PAF1 PAF1 homolog, Paf1/RNA polymerase II complex component, Chlorocebus sabaeus [A0A0D9QV45]

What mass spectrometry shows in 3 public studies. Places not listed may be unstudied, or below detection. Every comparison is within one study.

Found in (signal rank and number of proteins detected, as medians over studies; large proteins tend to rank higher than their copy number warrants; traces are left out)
COS-7 cells	#2600 of 7900 (1 study)
Vero E6 cells (Chlorocebus sabaeus with Severe acute respiratory syndrome coronavirus 2)	#3100 of 5300 (2 studies, 2400 to 3700)
Vero E6 cells	#3600 of 6100 (1 study)